## Chlamydomonas reinhardtii RPS2 (Cytosolic 80S ribosomal protein S2___(1 of 1) K02981 - small subunit ribosomal protein S2e (RP-S2e, RPS2)) [CHLRE_01g039250v5]

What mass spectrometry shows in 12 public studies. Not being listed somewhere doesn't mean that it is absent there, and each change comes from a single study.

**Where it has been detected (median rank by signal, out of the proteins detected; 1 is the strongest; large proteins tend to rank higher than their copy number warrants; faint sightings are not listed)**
- cultured cells — no. 180 of 2000 (9 studies, middle half 150 to 400)

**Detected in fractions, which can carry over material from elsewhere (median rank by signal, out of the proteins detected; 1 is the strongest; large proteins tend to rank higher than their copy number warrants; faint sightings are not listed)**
- cultured cells, membranes — no. 11 of 1800 (1 study)
- cultured cells, thylakoids — no. 160 of 2200 (1 study)

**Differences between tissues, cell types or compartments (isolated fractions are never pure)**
- low-density membrane vs thylakoid membrane, in chloroplast membrane fractions from Chlamydomonas reinhardtii cells: 4.5x higher (n=2)